**3-Methylpyruvic acid**

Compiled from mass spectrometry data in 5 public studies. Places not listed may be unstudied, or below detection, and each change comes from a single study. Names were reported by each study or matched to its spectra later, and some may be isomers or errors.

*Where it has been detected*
* liver (Mus musculus) [2 studies]
* spleen (Mus musculus) [2 studies]
* A549 cells (Homo sapiens) [1 study]
* bone marrow (Mus musculus) [1 study]
* tumor interstitial fluid (Mus musculus) [1 study]
* blood plasma (Mus musculus) [1 study]
* cecal contents (Mus musculus) [1 study]
* blood serum (Mus musculus) [1 study]
* urine (Mus musculus) [1 study]
* brain (Mus musculus) [1 study]
* lung (Mus musculus) [1 study]
* quadriceps muscle (Mus musculus) [1 study]
* kidney (Mus musculus) [1 study]

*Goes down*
* human A549 lung cancer cells with doxycycline-inducible NRF2 shRNA and shRNA-resistant full-length NRF2 | doxycycline (endogenous NRF2 knockdown, full-length NRF2 rescue) vs no doxycycline | 1.9× (n=4)
* human A549 lung cancer cells with doxycycline-inducible NRF2 shRNA and luciferase control | A-485 vs DMSO, both with doxycycline | 1.6× (n=4)
* cecum content of 12-week-old mice | simplified microbiota colonization vs germ-free | 2.2× (n=8)

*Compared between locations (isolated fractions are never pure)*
* Mus musculus | tumor interstitial fluid vs plasma | 2.7× lower (n=14)